== CDH1 Cadherin-1, Canis lupus ==

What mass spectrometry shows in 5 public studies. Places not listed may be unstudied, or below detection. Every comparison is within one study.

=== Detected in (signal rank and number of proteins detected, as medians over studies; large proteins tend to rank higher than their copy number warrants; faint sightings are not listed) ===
- mammary tumor [rank 330 of 2000 (1 study)]
- MDCK cells (Canis lupus familiaris with Influenza A virus) [rank 660 of 1300 (1 study)]
- cerebrospinal fluid [rank 640 of 1000 (1 study)]
- SI-6 cells (Canis lupus familiaris with Influenza A virus) [rank 830 of 1300 (1 study)]

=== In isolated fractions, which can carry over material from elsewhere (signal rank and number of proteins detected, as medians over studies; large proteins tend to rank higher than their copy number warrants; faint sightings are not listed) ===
- cecum, mucus [rank 150 of 2700 (1 study)]
- distal colon, mucus [rank 230 of 3600 (1 study)]
- proximal colon, mucus [rank 220 of 3200 (1 study)]
- ileum, mucus [rank 260 of 3100 (1 study)]
- jejunum, mucus [rank 400 of 3500 (1 study)]
- duodenum, mucus [rank 440 of 3300 (1 study)]

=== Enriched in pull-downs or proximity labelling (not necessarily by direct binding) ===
- Pals1-APEX2-EGFP with H2O2 (0 min) vs no-peroxide control — streptavidin pull-downs of APEX2 proximity-labelled proteins from MDCK-II cells — quantified only in Pals1 0 min (n=3)